Title: PP_2806 (Transcriptional regulator, TetR family), Pseudomonas putida

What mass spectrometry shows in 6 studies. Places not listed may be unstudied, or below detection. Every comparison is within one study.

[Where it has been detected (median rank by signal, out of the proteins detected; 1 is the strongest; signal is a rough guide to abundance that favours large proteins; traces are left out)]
* cultured cells; no. 1400 of 2300 (4 studies, 1000 to 2200)

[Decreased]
* glucose with acetate vs glucose alone [Pseudomonas putida KT2440 wild-type strain cultures]: 3.2× (n=3)
* acetate-evolved clone vs parental strain, both grown in 100 mM acetate [genome-reduced Pseudomonas putida KT2440 SEM1.4 cells grown on acetate minimal medium]: 2× (n=4)